Proteins co-purifying with His-tagged ATPase-dead AFG3L2 E408Q from cross-linked human HEK293T cells (1 to 178 of 356)

AFG3L2 is the ATP-driven protease subunit of the mitochondrial inner-membrane m-AAA protease. The E408Q substitution in its Walker B motif blocks ATP hydrolysis, so the enzyme can still bind substrates but cannot process them, which makes it a substrate trap. HEK293T Flp-In T-REx cells were induced with tetracycline to express the His-tagged mutant, cross-linked with DSP and lysed in digitonin, and the tagged protein was captured on His-tag magnetic beads. Parental cells without a tagged construct served as the background control.

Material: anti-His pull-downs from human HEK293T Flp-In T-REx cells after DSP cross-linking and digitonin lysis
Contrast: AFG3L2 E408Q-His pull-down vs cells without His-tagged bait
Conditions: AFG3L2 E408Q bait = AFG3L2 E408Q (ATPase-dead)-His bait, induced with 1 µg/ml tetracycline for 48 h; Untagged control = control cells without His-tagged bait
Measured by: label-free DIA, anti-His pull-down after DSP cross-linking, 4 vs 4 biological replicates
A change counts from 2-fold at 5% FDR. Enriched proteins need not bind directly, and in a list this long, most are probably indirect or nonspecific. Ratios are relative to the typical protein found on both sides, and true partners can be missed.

Of 6542 proteins tested, 356 were enriched.

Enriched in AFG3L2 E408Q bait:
{"gene": "AFG3L2", "fold": "160x", "same_direction_in": "4/4", "q": "4e-09"}
{"gene": "DNAJC19", "fold": "33x", "same_direction_in": "4/4", "q": "4e-06"}
{"gene": "OCIAD1", "fold": "32x", "same_direction_in": "4/4", "q": "4e-05"}
{"gene": "MTX2", "fold": "32x", "same_direction_in": "3/3", "q": 0.001}
{"gene": "SPG7", "fold": "26x", "same_direction_in": "4/4", "q": "1e-05"}
{"gene": "MAIP1", "fold": "25x", "same_direction_in": "4/4", "q": "5e-07"}
{"gene": "PHB1", "fold": "24x", "same_direction_in": "4/4", "q": "3e-05"}
{"gene": "GHITM", "fold": "21x", "same_direction_in": "4/4", "q": "4e-05"}
{"gene": "PARL", "fold": "21x", "same_direction_in": "3/3", "q": 0.0001}
{"gene": "PHB2", "fold": "20x", "same_direction_in": "4/4", "q": "7e-05"}
{"gene": "ACP6", "fold": "17x", "same_direction_in": "4/4", "q": 0.0006}
{"gene": "PAM16", "fold": "16x", "same_direction_in": "3/3", "q": 0.0004}
{"gene": "CHCHD3", "fold": "15x", "same_direction_in": "4/4", "q": 0.001}
{"gene": "MTX1", "fold": "15x", "same_direction_in": "4/4", "q": 0.0004}
{"gene": "TMEM126A", "fold": "14x", "same_direction_in": "3/3", "q": 0.001}
{"gene": "DIABLO", "fold": "14x", "same_direction_in": "4/4", "q": "4e-05"}
{"gene": "GPD2", "fold": "13x", "same_direction_in": "4/4", "q": 0.0005}
{"gene": "RMDN1", "fold": "13x", "same_direction_in": "4/4", "q": "5e-05"}
{"gene": "ATAD3B", "fold": "12x", "same_direction_in": "4/4", "q": 0.0004}
{"gene": "SMIM12", "fold": "12x", "same_direction_in": "3/3", "q": "8e-05"}
{"gene": "SLC25A24", "fold": "12x", "same_direction_in": "4/4", "q": "5e-06"}
{"gene": "NDUFA8", "fold": "11x", "same_direction_in": "3/3", "q": 0.003}
{"gene": "TIMM10B", "fold": "11x", "same_direction_in": "3/3", "q": 0.009}
{"gene": "IMMT", "fold": "11x", "same_direction_in": "4/4", "q": 0.001}
{"gene": "SLC25A12", "fold": "10x", "same_direction_in": "4/4", "q": "8e-05"}
{"gene": "SFXN1", "fold": "10x", "same_direction_in": "4/4", "q": "3e-05"}
{"gene": "HCCS", "fold": "10x", "same_direction_in": "4/4", "q": 0.0003}
{"gene": "TIMMDC1", "fold": "10x", "same_direction_in": "4/4", "q": 0.0002}
{"gene": "ATAD3A", "fold": "10x", "same_direction_in": "4/4", "q": 0.001}
{"gene": "HTRA2", "fold": "9.8x", "same_direction_in": "4/4", "q": 0.0004}
{"gene": "APOO", "fold": "9.7x", "same_direction_in": "3/3", "q": 0.003}
{"gene": "MT-CO2", "fold": "9.6x", "same_direction_in": "4/4", "q": "8e-05"}
{"gene": "SAMM50", "fold": "9.5x", "same_direction_in": "4/4", "q": 0.002}
{"gene": "COX6B1", "fold": "9.4x", "same_direction_in": "4/4", "q": 0.0007}
{"gene": "PLGRKT", "fold": "9.2x", "same_direction_in": "3/3", "q": 0.002}
{"gene": "LETMD1", "fold": "9.1x", "same_direction_in": "4/4", "q": 0.0002}
{"gene": "MTX3", "fold": "9.1x", "same_direction_in": "3/3", "q": 0.001}
{"gene": "TIMM17A", "fold": "9.1x", "same_direction_in": "4/4", "q": 0.0005}
{"gene": "UQCRB", "fold": "9x", "same_direction_in": "3/3", "q": 0.006}
{"gene": "SLC25A23", "fold": "9x", "same_direction_in": "3/3", "q": 0.001}
{"gene": "SLC25A21", "fold": "8.9x", "same_direction_in": "4/4", "q": "9e-06"}
{"gene": "TIMM23/TIMM23B", "fold": "8.8x", "same_direction_in": "3/3", "q": 0.003}
{"gene": "SLC25A4", "fold": "8.6x", "same_direction_in": "3/3", "q": "6e-05"}
{"gene": "COA7", "fold": "8.6x", "same_direction_in": "4/4", "q": "2e-05"}
{"gene": "TOMM40L", "fold": "8.6x", "same_direction_in": "3/3", "q": 0.004}
{"gene": "COA1", "fold": "8.5x", "same_direction_in": "4/4", "q": "2e-05"}
{"gene": "OPA1", "fold": "8.4x", "same_direction_in": "4/4", "q": 0.0005}
{"gene": "SURF1", "fold": "8.3x", "same_direction_in": "4/4", "q": "4e-05"}
{"gene": "AK2", "fold": "8.2x", "same_direction_in": "4/4", "q": 0.0004}
{"gene": "STOML2", "fold": "8.2x", "same_direction_in": "4/4", "q": 0.0003}
{"gene": "SLC25A40", "fold": "8.2x", "same_direction_in": "4/4", "q": "5e-05"}
{"gene": "SERAC1", "fold": "8.2x", "same_direction_in": "3/3", "q": 0.001}
{"gene": "TTC19", "fold": "8.1x", "same_direction_in": "4/4", "q": 0.0002}
{"gene": "OXA1L", "fold": "8x", "same_direction_in": "3/3", "q": 0.0004}
{"gene": "TIMM17B", "fold": "7.9x", "same_direction_in": "4/4", "q": 0.0004}
{"gene": "CHCHD2", "fold": "7.9x", "same_direction_in": "4/4", "q": 0.0002}
{"gene": "COA3", "fold": "7.9x", "same_direction_in": "4/4", "q": 0.0002}
{"gene": "TIMM13", "fold": "7.8x", "same_direction_in": "3/3", "q": 0.0007}
{"gene": "SLC25A1", "fold": "7.8x", "same_direction_in": "4/4", "q": 0.0001}
{"gene": "DHODH", "fold": "7.7x", "same_direction_in": "4/4", "q": "8e-05"}
{"gene": "ABCB10", "fold": "7.7x", "same_direction_in": "4/4", "q": "5e-05"}
{"gene": "AGK", "fold": "7.6x", "same_direction_in": "4/4", "q": 0.001}
{"gene": "LETM1", "fold": "7.6x", "same_direction_in": "4/4", "q": "2e-06"}
{"gene": "GDF15", "fold": "7.6x", "same_direction_in": "4/4", "q": "3e-05"}
{"gene": "SLC25A30", "fold": "7.6x", "same_direction_in": "4/4", "q": "8e-05"}
{"gene": "LACTB", "fold": "7.6x", "same_direction_in": "4/4", "q": 0.0005}
{"gene": "SFXN2", "fold": "7.5x", "same_direction_in": "4/4", "q": "5e-05"}
{"gene": "SLC25A6", "fold": "7.4x", "same_direction_in": "4/4", "q": "5e-05"}
{"gene": "CCDC90B", "fold": "7.3x", "same_direction_in": "3/3", "q": 0.002}
{"gene": "COX4I1", "fold": "7.3x", "same_direction_in": "4/4", "q": 0.0002}
{"gene": "SQOR", "fold": "7.3x", "same_direction_in": "4/4", "q": "8e-05"}
{"gene": "ATPSCKMT", "fold": "7.2x", "same_direction_in": "4/4", "q": 0.0006}
{"gene": "NDUFA7", "fold": "7.2x", "same_direction_in": "4/4", "q": 0.0009}
{"gene": "CYCS", "fold": "7.2x", "same_direction_in": "4/4", "q": 0.0004}
{"gene": "DNAJC11", "fold": "7.2x", "same_direction_in": "4/4", "q": 0.0003}
{"gene": "RMND1", "fold": "7.1x", "same_direction_in": "4/4", "q": 0.002}
{"gene": "NDUFA9", "fold": "7.1x", "same_direction_in": "4/4", "q": 0.0002}
{"gene": "SFXN4", "fold": "7.1x", "same_direction_in": "4/4", "q": "3e-05"}
{"gene": "DMAC1", "fold": "7x", "same_direction_in": "4/4", "q": 0.001}
{"gene": "COX20", "fold": "6.9x", "same_direction_in": "3/3", "q": 0.003}
{"gene": "SLC30A9", "fold": "6.8x", "same_direction_in": "4/4", "q": "8e-05"}
{"gene": "AIFM1", "fold": "6.8x", "same_direction_in": "4/4", "q": 0.0002}
{"gene": "YME1L1", "fold": "6.7x", "same_direction_in": "4/4", "q": 0.002}
{"gene": "ECSIT", "fold": "6.7x", "same_direction_in": "4/4", "q": 0.0002}
{"gene": "EXOG", "fold": "6.6x", "same_direction_in": "3/3", "q": 0.02}
{"gene": "ACADVL", "fold": "6.5x", "same_direction_in": "4/4", "q": "5e-07"}
{"gene": "CYC1", "fold": "6.5x", "same_direction_in": "4/4", "q": 0.0008}
{"gene": "TIMM8B", "fold": "6.5x", "same_direction_in": "4/4", "q": 0.001}
{"gene": "NDUFB9", "fold": "6.4x", "same_direction_in": "4/4", "q": 0.002}
{"gene": "NLRX1", "fold": "6.4x", "same_direction_in": "3/3", "q": 0.001}
{"gene": "SLC25A10", "fold": "6.3x", "same_direction_in": "4/4", "q": 0.0002}
{"gene": "NNT", "fold": "6.3x", "same_direction_in": "4/4", "q": "8e-05"}
{"gene": "NDUFC2", "fold": "6.3x", "same_direction_in": "3/3", "q": 0.0007}
{"gene": "SLC25A25", "fold": "6.2x", "same_direction_in": "3/3", "q": 0.0004}
{"gene": "APOOL", "fold": "6.2x", "same_direction_in": "3/3", "q": 0.0008}
{"gene": "FECH", "fold": "6.2x", "same_direction_in": "4/4", "q": "5e-06"}
{"gene": "TIMM8A", "fold": "6.1x", "same_direction_in": "4/4", "q": 0.003}
{"gene": "SLC25A33", "fold": "6x", "same_direction_in": "4/4", "q": 0.0004}
{"gene": "HADHA", "fold": "6x", "same_direction_in": "4/4", "q": 0.0002}
{"gene": "OCIAD2", "fold": "6x", "same_direction_in": "4/4", "q": 0.0007}
{"gene": "COX7A2L", "fold": "6x", "same_direction_in": "3/3", "q": 0.02}
{"gene": "ENDOG", "fold": "5.9x", "same_direction_in": "4/4", "q": 0.0005}
{"gene": "PGAM5", "fold": "5.9x", "same_direction_in": "4/4", "q": 0.003}
{"gene": "NDUFA5", "fold": "5.9x", "same_direction_in": "4/4", "q": 0.0004}
{"gene": "HADHB", "fold": "5.9x", "same_direction_in": "4/4", "q": 0.0004}
{"gene": "TMEM65", "fold": "5.8x", "same_direction_in": "4/4", "q": "8e-05"}
{"gene": "CMC1", "fold": "5.8x", "same_direction_in": "4/4", "q": 0.0001}
{"gene": "SLC25A5", "fold": "5.8x", "same_direction_in": "4/4", "q": "5e-05"}
{"gene": "TMEM223", "fold": "5.8x", "same_direction_in": "3/3", "q": 0.007}
{"gene": "NDUFA13", "fold": "5.8x", "same_direction_in": "4/4", "q": 0.002}
{"gene": "NDUFB3", "fold": "5.7x", "same_direction_in": "3/3", "q": 0.002}
{"gene": "SLC25A13", "fold": "5.7x", "same_direction_in": "4/4", "q": 0.0006}
{"gene": "NDUFB4", "fold": "5.7x", "same_direction_in": "4/4", "q": 0.003}
{"gene": "COX5B", "fold": "5.7x", "same_direction_in": "4/4", "q": 0.0004}
{"gene": "NDUFB7", "fold": "5.7x", "same_direction_in": "3/3", "q": 0.01}
{"gene": "SLC25A15", "fold": "5.6x", "same_direction_in": "3/3", "q": 0.002}
{"gene": "SLC25A22", "fold": "5.6x", "same_direction_in": "4/4", "q": 0.003}
{"gene": "MT-ND4", "fold": "5.5x", "same_direction_in": "3/3", "q": 0.02}
{"gene": "CCDC127", "fold": "5.5x", "same_direction_in": "4/4", "q": 0.003}
{"gene": "MPV17L2", "fold": "5.3x", "same_direction_in": "3/3", "q": 0.0004}
{"gene": "SLC25A11", "fold": "5.3x", "same_direction_in": "4/4", "q": 0.0003}
{"gene": "NDUFAF4", "fold": "5.2x", "same_direction_in": "4/4", "q": "8e-05"}
{"gene": "SLC25A3", "fold": "5.2x", "same_direction_in": "4/4", "q": 0.0002}
{"gene": "CCDC51", "fold": "5.2x", "same_direction_in": "4/4", "q": 0.001}
{"gene": "NDUFS6", "fold": "5.2x", "same_direction_in": "4/4", "q": 0.005}
{"gene": "TIMM21", "fold": "5.2x", "same_direction_in": "4/4", "q": 0.0007}
{"gene": "KCNMA1", "fold": "4.9x", "same_direction_in": "4/4", "q": 0.002}
{"gene": "ACAD9", "fold": "4.9x", "same_direction_in": "4/4", "q": "2e-05"}
{"gene": "NDUFS5", "fold": "4.8x", "same_direction_in": "4/4", "q": 0.003}
{"gene": "CPOX", "fold": "4.8x", "same_direction_in": "4/4", "q": 0.0002}
{"gene": "UQCRC2", "fold": "4.8x", "same_direction_in": "4/4", "q": 0.0007}
{"gene": "HAX1", "fold": "4.8x", "same_direction_in": "4/4", "q": 0.002}
{"gene": "SCO2", "fold": "4.7x", "same_direction_in": "4/4", "q": 0.0004}
{"gene": "ATP5MG", "fold": "4.7x", "same_direction_in": "4/4", "q": 0.001}
{"gene": "NDUFB10", "fold": "4.7x", "same_direction_in": "4/4", "q": 0.002}
{"gene": "MTFP1", "fold": "4.7x", "same_direction_in": "4/4", "q": "4e-05"}
{"gene": "TOMM22", "fold": "4.6x", "same_direction_in": "4/4", "q": 0.002}
{"gene": "ATP5PO", "fold": "4.6x", "same_direction_in": "4/4", "q": 0.0005}
{"gene": "NDUFAF1", "fold": "4.5x", "same_direction_in": "4/4", "q": 0.0002}
{"gene": "TMEM70", "fold": "4.5x", "same_direction_in": "4/4", "q": 0.0002}
{"gene": "DECR1", "fold": "4.5x", "same_direction_in": "4/4", "q": "6e-05"}
{"gene": "FAM210A", "fold": "4.5x", "same_direction_in": "3/3", "q": 0.05}
{"gene": "MCU", "fold": "4.5x", "same_direction_in": "3/3", "q": 0.004}
{"gene": "PDF", "fold": "4.4x", "same_direction_in": "4/4", "q": 0.0001}
{"gene": "TAMM41", "fold": "4.4x", "same_direction_in": "4/4", "q": "8e-05"}
{"gene": "MT-ND5", "fold": "4.3x", "same_direction_in": "4/4", "q": 0.005}
{"gene": "PRELID1", "fold": "4.3x", "same_direction_in": "4/4", "q": 0.002}
{"gene": "CPT2", "fold": "4.3x", "same_direction_in": "4/4", "q": "4e-06"}
{"gene": "PTGES2", "fold": "4.3x", "same_direction_in": "4/4", "q": 0.0006}
{"gene": "PNPLA8", "fold": "4.2x", "same_direction_in": "4/4", "q": 0.002}
{"gene": "NDUFS4", "fold": "4.2x", "same_direction_in": "4/4", "q": 0.002}
{"gene": "TMT1B", "fold": "4.2x", "same_direction_in": "2/2", "q": 0.03}
{"gene": "NDUFS8", "fold": "4.2x", "same_direction_in": "4/4", "q": 0.001}
{"gene": "PTBP2", "fold": "4.1x", "same_direction_in": "4/4", "q": 0.002}
{"gene": "UQCRC1", "fold": "4.1x", "same_direction_in": "4/4", "q": 0.001}
{"gene": "NDUFA12", "fold": "4.1x", "same_direction_in": "4/4", "q": 0.001}
{"gene": "CLPB", "fold": "4x", "same_direction_in": "4/4", "q": 0.001}
{"gene": "NDUFV2", "fold": "4x", "same_direction_in": "4/4", "q": 0.0002}
{"gene": "TIMM50", "fold": "4x", "same_direction_in": "4/4", "q": 0.002}
{"gene": "SUOX", "fold": "3.9x", "same_direction_in": "4/4", "q": 0.003}
{"gene": "GDAP1", "fold": "3.9x", "same_direction_in": "4/4", "q": 0.0001}
{"gene": "MTFR1L", "fold": "3.9x", "same_direction_in": "4/4", "q": 0.0008}
{"gene": "LETM2", "fold": "3.9x", "same_direction_in": "3/3", "q": 0.02}
{"gene": "MYO19", "fold": "3.7x", "same_direction_in": "4/4", "q": 0.001}
{"gene": "MICU1", "fold": "3.7x", "same_direction_in": "4/4", "q": 0.005}
{"gene": "PTPMT1", "fold": "3.6x", "same_direction_in": "4/4", "q": "8e-05"}
{"gene": "HMOX1", "fold": "3.6x", "same_direction_in": "4/4", "q": "3e-05"}
{"gene": "NDUFV1", "fold": "3.6x", "same_direction_in": "4/4", "q": "8e-05"}
{"gene": "RNASET2", "fold": "3.6x", "same_direction_in": "4/4", "q": 0.01}
{"gene": "ABCB8", "fold": "3.6x", "same_direction_in": "3/3", "q": 0.003}
{"gene": "MRS2", "fold": "3.6x", "same_direction_in": "3/3", "q": 0.005}

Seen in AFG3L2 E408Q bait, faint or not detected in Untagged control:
{"gene": "COX15", "replicates_detected": "4/4"}
{"gene": "C3orf33", "replicates_detected": "4/4"}
{"gene": "CHCHD6", "replicates_detected": "4/4"}
{"gene": "ADCK5", "replicates_detected": "4/4"}
{"gene": "SLC25A39", "replicates_detected": "4/4"}
{"gene": "SCO1", "replicates_detected": "4/4"}
{"gene": "SLC25A51", "replicates_detected": "4/4"}

The mutant still pulls down its partner subunit SPG7, the prohibitins PHB1 and PHB2, and MAIP1, so complex assembly appears intact. Also enriched are inner-membrane organising proteins such as the MICOS subunits MIC19 (CHCHD3) and MIC60 (IMMT), with MIC25 (CHCHD6) detected only with the bait, along with ATAD3A/B, the metaxins and GHITM. After in-cell cross-linking, many of these may be neighbours and not direct binders.